## Caenorhabditis elegans lys-8 (LYSozyme) [Q09975]

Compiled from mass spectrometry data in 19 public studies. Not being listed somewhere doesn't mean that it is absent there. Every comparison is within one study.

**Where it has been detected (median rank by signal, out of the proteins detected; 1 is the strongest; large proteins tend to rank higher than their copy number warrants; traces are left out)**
intestine [#580 of 2100 (1 study)]
whole body [#1500 of 5100 (4 studies, 1000 to 1600)]
adult worm [#1100 of 2100 (1 study)]
whole animal [#2000 of 4700 (4 studies, 1400 to 2400)]
young adult [#2300 of 5200 (2 studies, 2200 to 2400)]
whole organism [#2500 of 4300 (4 studies, 1400 to 3000)]

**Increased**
single whole aged Caenorhabditis elegans worms; mobility class C vs mobility class A: 3.3× (n=10)
single whole aged Caenorhabditis elegans worms; mobility class C vs mobility class B: 2.7× (n=10)
whole L1 larvae of Caenorhabditis elegans (wild type N2); UV-B (60 mJ/cm2, 6 h) vs mock treatment: 2× (n=5)
whole L1 larvae of Caenorhabditis elegans lin-52(n771) mutants; UV-B (60 mJ/cm2, 6 h) vs mock treatment: 1.7× (n=5)
whole daf-2(e1370) mutant Caenorhabditis elegans larvae; L3 larvae (exiting dauer) vs dauer larvae: quantified only in L3 larva (n=3)
insoluble protein aggregates from Caenorhabditis elegans; day 6 vs day 0, wild type: 4.8× (n=3)

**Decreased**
whole Caenorhabditis elegans worms; ufd-3 mutant vs wild type: 2.6× (n=3)
whole adult Caenorhabditis elegans worms fed E. coli HT115; ncl-1 RNAi vs control RNAi at adult day 2: 1.7× (n=5)
whole 4-day-old adult Caenorhabditis elegans EG1285 unc-47p::GFP GABAergic reporter worms; 200 µg/mL silica nanoparticles vs water mock control: 1.5× (n=6)
1-day-old adult Caenorhabditis elegans sek-1 mutant worms; cisplatin (300 ug/ml, 6 h) vs untreated, in sek-1 mutants: 1.5× (n=4)

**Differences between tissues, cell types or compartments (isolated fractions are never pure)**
Caenorhabditis elegans; gonad vs intestine, single-worm tissue: 38× lower (n=6)
Caenorhabditis elegans; gonad vs intestine, tissue pooled from five worms: 42× lower (n=4)
Caenorhabditis elegans; gonad vs intestine: quantified only in intestine (n=3)